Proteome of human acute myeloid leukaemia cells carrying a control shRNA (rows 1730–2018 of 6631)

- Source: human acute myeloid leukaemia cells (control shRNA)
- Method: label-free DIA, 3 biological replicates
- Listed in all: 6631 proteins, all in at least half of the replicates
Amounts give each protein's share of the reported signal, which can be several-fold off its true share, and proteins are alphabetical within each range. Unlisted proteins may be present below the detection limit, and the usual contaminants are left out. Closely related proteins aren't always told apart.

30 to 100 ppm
Alanyl-tRNA editing protein Aarsd1 (AARSD1); sn-1-specific diacylglycerol lipase ABHD11 (ABHD11); Abl interactor 1 (ABI1); Complex I assembly factor ACAD9, mitochondrial (ACAD9); Malonate--CoA ligase ACSF3, mitochondrial (ACSF3); Long-chain-fatty-acid--CoA ligase 1 (ACSL1); Actin-like protein 6A (ACTL6A); Adenosine deaminase (ADA); Disintegrin and metalloproteinase domain-containing protein 10 (ADAM10); ADAMTS-like protein 4 (ADAMTSL4); Arf-GAP with dual PH domain-containing protein 1 (ADAP1); Arf-GAP domain and FG repeat-containing protein 1 (AGFG1); Allograft inflammatory factor 1 (AIF1); A-kinase anchor protein 8-like (AKAP8L); Delta-1-pyrroline-5-carboxylate dehydrogenase, mitochondrial (ALDH4A1); RNA demethylase ALKBH5 (ALKBH5); Arachidonate 5-lipoxygenase-activating protein (ALOX5AP); AMP deaminase 2 (AMPD2); AP-2 complex subunit alpha-1 (AP2A1); AP-2 complex subunit mu (AP2M1); AP-3 complex subunit beta-1 (AP3B1); Amyloid beta A4 precursor protein-binding family B member 1-interacting protein (APBB1IP).
Rho GTPase-activating protein 17 (ARHGAP17); PRA1 family protein 3 (ARL6IP5); Armadillo repeat-containing protein 10 (ARMC10); Argininosuccinate lyase (ASL); BCAS3 microtubule associated cell migration factor (BCAS3); Bridging integrator 2 (BIN2); Lys-63-specific deubiquitinase BRCC36 (BRCC3); Bromodomain-containing protein 4 (BRD4); Nuclear nucleic acid-binding protein C1D (C1D); Ashwin (C2orf49); UPF0488 protein C8orf33 (C8orf33); UPF0598 protein C8orf82 (C8orf82); Calpain-2 catalytic subunit (CAPN2); Cyclin-K (CCNK); Cell cycle progression protein 1 (CCPG1); ADP-ribosyl cyclase/cyclic ADP-ribose hydrolase 1 (CD38); Parafibromin (CDC73); CCAAT/enhancer-binding protein zeta (CEBPZ); Mitochondrial disaggregase (CLPB); Clathrin light chain A (CLTA); COX assembly mitochondrial protein homolog (CMC1); CCR4-NOT transcription complex subunit 1 (CNOT1).
CCR4-NOT transcription complex subunit 3 (CNOT3); Protein canopy homolog 2 (CNPY2); Copine-8 (CPNE8); Cleavage and polyadenylation specificity factor subunit 1 (CPSF1); Casein kinase II subunit alpha' (CSNK2A2); Cleavage stimulation factor subunit 1 (CSTF1); Cullin-1 (CUL1); NADPH oxidase 2 (CYBB); Cytohesin-4 (CYTH4); Dynactin subunit 2 (DCTN2); Triacylglycerol hydrolase DDHD2 (DDHD2); ATP-dependent RNA helicase DDX24 (DDX24); Delta(24)-sterol reductase (DHCR24); Dihydroorotate dehydrogenase (quinone), mitochondrial (DHODH); Dehydrogenase/reductase SDR family member 4 (DHRS4); Protein diaphanous homolog 1 (DIAPH1); Dolichol-phosphate mannosyltransferase subunit 1 (DPM1); Dipeptidyl peptidase 3 (DPP3); E3 ubiquitin-protein ligase DTX3L (DTX3L); RNA/RNP complex-1-interacting phosphatase (DUSP11); Eukaryotic translation initiation factor 1b (EIF1B/EIF1); Translation initiation factor eIF2B subunit delta (EIF2B4).
Eukaryotic translation initiation factor 2D (EIF2D); Eukaryotic translation initiation factor 4 gamma 3 (EIF4G3); Elongin-B (ELOB); Elongator complex protein 2 (ELP2); Emerin (EMD); Echinoderm microtubule-associated protein-like 4 (EML4); Protein enabled homolog (ENAH); Beta-enolase (ENO3); Epoxide hydrolase 1 (EPHX1); Epidermal growth factor receptor substrate 15-like 1 (EPS15L1); FAS-associated factor 2 (FAF2); Protein FAM50A (FAM50A); Protein FAM98B (FAM98B); F-box/LRR-repeat protein 12 (FBXL12); Ferrochelatase, mitochondrial (FECH); Pre-mRNA 3'-end-processing factor FIP1 (FIP1L1); Protein farnesyltransferase/geranylgeranyltransferase type-1 subunit alpha (FNTA); FUN14 domain-containing protein 2 (FUNDC2); Stalled ribosome sensor GCN1 (GCN1); DNA replication complex GINS protein PSF1 (GINS1); Golgi apparatus protein 1 (GLG1); Glia maturation factor beta (GMFB).
Guanine nucleotide-binding protein-like 1 (GNL1); Nucleolar GTP-binding protein 2 (GNL2); Golgin subfamily A member 3 (GOLGA3); Golgi-associated PDZ and coiled-coil motif-containing protein (GOPC); Eukaryotic peptide chain release factor GTP-binding subunit ERF3B (GSPT2); Glutathione reductase, mitochondrial (GSR); GDH/6PGL endoplasmic bifunctional protein (H6PD); 2-hydroxyacyl-CoA lyase 1 (HACL1); Guanosine-3',5'-bis(diphosphate) 3'-pyrophosphohydrolase MESH1 (HDDC3); Hepatoma-derived growth factor-related protein 2 (HDGFL2); Beta-hexosaminidase subunit alpha (HEXA); Hexokinase-1 (HK1); High mobility group protein B3 (HMGB3); Hydroxymethylglutaryl-CoA lyase, mitochondrial (HMGCL); Homer protein homolog 3 (HOMER3); 4-hydroxyphenylpyruvate dioxygenase-like protein (HPDL); Huntingtin (HTT); Isoamyl acetate-hydrolyzing esterase 1 homolog (IAH1); Immunoglobulin-binding protein 1 (IGBP1); NF-kappa-B essential modulator (IKBKG); Isochorismatase domain-containing protein 1 (ISOC1); 3-ketodihydrosphingosine reductase (KDSR).
Kelch-like ECH-associated protein 1 (KEAP1); Kinesin light chain 1 (KLC1); Protein KTI12 homolog (KTI12); Trans-3-hydroxy-L-proline dehydratase (L3HYPDH); La-related protein 4B (LARP4B); Leukocyte immunoglobulin-like receptor subfamily B member 4 (LILRB4); Leucyl-cystinyl aminopeptidase (LNPEP); Lysophosphatidylcholine acyltransferase 2 (LPCAT2); Leucine-rich repeat-containing protein 40 (LRRC40); Leucine-rich repeat flightless-interacting protein 1 (LRRFIP1); U6 snRNA-associated Sm-like protein LSm3 (LSM3); Protein LTV1 homolog (LTV1); Leucine zipper protein 1 (LUZP1); Microtubule-actin cross-linking factor 1, isoforms 1/2/3/4/5 (MACF1); Protein MAK16 homolog (MAK16); Mannosyl-oligosaccharide 1,2-alpha-mannosidase IA (MAN1A1); Dual specificity mitogen-activated protein kinase kinase 1 (MAP2K1); Mitogen-activated protein kinase 3 (MAPK3); Methylcrotonoyl-CoA carboxylase beta chain, mitochondrial (MCCC2); tRNA (guanine-N(7)-)-methyltransferase (METTL1); Mannose-6-phosphate isomerase (MPI); Large ribosomal subunit protein uL2m (MRPL2).
Large ribosomal subunit protein bL21m (MRPL21); Large ribosomal subunit protein uL22m (MRPL22); Large ribosomal subunit protein mL40 (MRPL40); Large ribosomal subunit protein mL41 (MRPL41); Large ribosomal subunit protein mL43 (MRPL43); Large ribosomal subunit protein mL46 (MRPL46); Large ribosomal subunit protein uL29m (MRPL47); Large ribosomal subunit protein bL9m (MRPL9); Small ribosomal subunit protein uS11m (MRPS11); Small ribosomal subunit protein uS17m (MRPS17); Small ribosomal subunit protein mS40 (MRPS18B); Small ribosomal subunit protein mS27 (MRPS27); Small ribosomal subunit protein mS34 (MRPS34); Small ribosomal subunit protein mS35 (MRPS35); Small ribosomal subunit protein uS7m (MRPS7); Metallothionein-2 (MT2A/MT1G/MT1X); Monofunctional C1-tetrahydrofolate synthase, mitochondrial (MTHFD1L); Exosome RNA helicase MTR4 (MTREX); Interferon-induced GTP-binding protein Mx1 (MX1); Myosin light chain kinase family member 4 (MYLK4); Nuclear cap-binding protein subunit 3 (NCBP3); SH2/SH3 adapter protein NCK1 (NCK1).
BOS complex subunit NCLN (NCLN); NADH dehydrogenase [ubiquinone] 1 alpha subcomplex subunit 2 (NDUFA2); NADH dehydrogenase [ubiquinone] 1 alpha subcomplex subunit 7 (NDUFA7); NADH dehydrogenase [ubiquinone] 1 beta subcomplex subunit 5, mitochondrial (NDUFB5); NADH dehydrogenase [ubiquinone] iron-sulfur protein 4, mitochondrial (NDUFS4); NADH dehydrogenase [ubiquinone] iron-sulfur protein 7, mitochondrial (NDUFS7); NADH dehydrogenase [ubiquinone] flavoprotein 2, mitochondrial (NDUFV2); NIF3-like protein 1 (NIF3L1); MKI67 FHA domain-interacting nucleolar phosphoprotein (NIFK); 60S ribosome subunit biogenesis protein NIP7 homolog (NIP7); Nucleolar complex protein 3 homolog (NOC3L); Nucleolar protein 16 (NOP16); Nucleolar protein 9 (NOP9); Neuroplastin (NPTN); GTPase NRas (NRAS); N-terminal Xaa-Pro-Lys N-methyltransferase 1 (NTMT1); Oxidized purine nucleoside triphosphate hydrolase (NUDT1); FMR1-interacting protein NUFIP2 (NUFIP2); Nucleoporin p54 (NUP54); Nucleolar and spindle-associated protein 1 (NUSAP1); tRNA N6-adenosine threonylcarbamoyltransferase (OSGEP); 3-oxoacyl-[acyl-carrier-protein] synthase, mitochondrial (OXSM).
Proteasomal ATPase-associated factor 1 (PAAF1); Pre-mRNA cleavage complex 2 protein Pcf11 (PCF11); Programmed cell death protein 5 (PDCD5); Phosducin-like protein 3 (PDCL3); [Pyruvate dehydrogenase (acetyl-transferring)] kinase isozyme 1, mitochondrial (PDK1); Pyruvate dehydrogenase phosphatase regulatory subunit, mitochondrial (PDPR); ATP-dependent 6-phosphofructokinase, muscle type (PFKM); Phytanoyl-CoA dioxygenase, peroxisomal (PHYH); Pirin (PIR); Pleckstrin homology domain-containing family O member 2 (PLEKHO2); Perilipin-2 (PLIN2); Pleiotropic regulator 1 (PLRG1); Xaa-Arg dipeptidase (PM20D2); DNA-directed RNA polymerases I and III subunit RPAC1 (POLR1C); DNA-directed RNA polymerases I, II, and III subunit RPABC3 (POLR2H); NADPH--cytochrome P450 reductase (POR); Protein phosphatase 1 regulatory subunit 27 (PPP1R27); Palmitoyl-protein thioesterase 1 (PPT1); Prolyl endopeptidase-like (PREPL); Endothelial protein C receptor (PROCR); Proteasome subunit beta type-5 (PSMB5); Polypyrimidine tract-binding protein 3 (PTBP3).
Periodic tryptophan protein 1 homolog (PWP1); Pyrroline-5-carboxylate reductase 2 (PYCR2); Ras-related protein Rab-1A (RAB1A); Ras-related protein Rab-5B (RAB5B); Ras-related protein Rab-8B (RAB8B); Geranylgeranyl transferase type-2 subunit beta (RABGGTB); Ras-related protein Ral-B (RALB); RNA guanine-N7 methyltransferase activating subunit (RAMAC); Ran GTPase-activating protein 1 (RANGAP1); Serine hydrolase RBBP9 (RBBP9); RNA-binding protein 5 (RBM5); E3 ubiquitin-protein ligase RBX1 (RBX1); E3 ubiquitin-protein ligase BRE1B (RNF40); Rho-associated protein kinase 1 (ROCK1); Ribosomal protein eL42-like (RPL36AL); Ribosomal protein S6 kinase alpha-3 (RPS6KA3); Ribonucleoside-diphosphate reductase subunit M2 (RRM2); RRP12-like protein (RRP12); RNA 3'-terminal phosphate cyclase (RTCA); RNA polymerase-associated protein RTF1 homolog (RTF1); NAD(P)H oxidoreductase RTN4IP1, mitochondrial (RTN4IP1); RUN and FYVE domain-containing protein 1 (RUFY1).
SAP30-binding protein (SAP30BP); Small COPII coat GTPase SAR1A (SAR1A); Spliceosome associated factor 3, U4/U6 recycling protein (SART3); Protein SCO2 homolog, mitochondrial (SCO2); Syndecan-2 (SDC2); Vesicle-trafficking protein SEC22b (SEC22B); Translocation protein SEC62 (SEC62); Nucleoporin SEH1 (SEH1L); SH3 domain-binding protein 5-like (SH3BP5L); SH3 domain-containing kinase-binding protein 1 (SH3KBP1); Leucine-rich repeat protein SHOC-2 (SHOC2); Sigma non-opioid intracellular receptor 1 (SIGMAR1); Superkiller complex protein 2 (SKIC2); Tricarboxylate transport protein, mitochondrial (SLC25A1); Mitochondrial 2-oxoglutarate/malate carrier protein (SLC25A11); Zinc transporter ZIP10 (SLC39A10); Ribosome biogenesis protein SLX9 homolog (SLX9); SWI/SNF complex subunit SMARCC2 (SMARCC2); Structural maintenance of chromosomes protein 4 (SMC4); Beta-1-syntrophin (SNTB1); Sorting nexin-12 (SNX12); Sterol O-acyltransferase 1 (SOAT1).
Protein SON (SON); Sperm-associated antigen 7 (SPAG7); C-Jun-amino-terminal kinase-interacting protein 4 (SPAG9); Spartin (SPART); Sulfide:quinone oxidoreductase, mitochondrial (SQOR); Sorcin (SRI); Single-stranded DNA-binding protein, mitochondrial (SSBP1); Stimulator of interferon genes protein (STING1); Serine/threonine-protein kinase 4 (STK4); Syntaxin-binding protein 2 (STXBP2); Protein SGT1 homolog (SUGT1); Inactive C-alpha-formylglycine-generating enzyme 2 (SUMF2); SUZ RNA-binding domain-containing (SZRD1); Threonine--tRNA ligase, mitochondrial (TARS2); TBC1 domain family member 5 (TBC1D5); F-box-like/WD repeat-containing protein TBL1XR1 (TBL1XR1); Transforming growth factor beta-1 proprotein (TGFB1); THO complex subunit 3 (THOC3); Mitochondrial import inner membrane translocase subunit Tim10 (TIMM10); Transmembrane 9 superfamily member 2 (TM9SF2); Translation machinery-associated protein 16 (TMA16); Transmembrane protein 70, mitochondrial (TMEM70).
Transportin-3 (TNPO3); Mitochondrial import receptor subunit TOM34 (TOMM34); Mitochondrial import receptor subunit TOM5 homolog (TOMM5); E3 ubiquitin-protein ligase TRIM22 (TRIM22); Tripartite motif-containing protein 3 (TRIM3); E3 ubiquitin-protein ligase TRIM65 (TRIM65); Tumor susceptibility gene 101 protein (TSG101); Tetratricopeptide repeat protein 9C (TTC9C); Ubiquitin-conjugating enzyme E2 E2 (UBE2E2); E3 ubiquitin-protein ligase UBR4 (UBR4); Uridine-cytidine kinase 2 (UCK2); E3 UFM1-protein ligase 1 (UFL1); Ubiquitin carboxyl-terminal hydrolase 10 (USP10); Ubiquitin carboxyl-terminal hydrolase 7 (USP7); Ubiquitin carboxyl-terminal hydrolase 8 (USP8); Vesicle-associated membrane protein-associated protein B/C (VAPB); WD repeat-containing protein 5 (WDR5); WAS/WASL-interacting protein family member 1 (WIPF1); Xaa-Pro aminopeptidase 3 (XPNPEP3); Exportin-7 (XPO7); YLP motif-containing protein 1 (YLPM1); Zinc finger CCCH domain-containing protein 13 (ZC3H13).
Zinc finger CCCH domain-containing protein 18 (ZC3H18); Zinc finger RNA-binding protein (ZFR); CAAX prenyl protease 1 homolog (ZMPSTE24).